## Pentraxin family member (CRP) in Salmo salar

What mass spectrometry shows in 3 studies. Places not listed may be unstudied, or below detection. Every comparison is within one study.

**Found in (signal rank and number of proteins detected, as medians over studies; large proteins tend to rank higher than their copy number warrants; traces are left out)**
* blood plasma  #100 of 370 (1 study)
* blood serum  #130 of 440 (1 study)
* pituitary gland  #3100 of 9400 (1 study)
* telencephalon  #4000 of 9700 (1 study)
* optic tectum  #4400 of 9400 (1 study)
* medulla oblongata  #4500 of 9100 (1 study)
* cerebellum  #5400 of 9300 (1 study)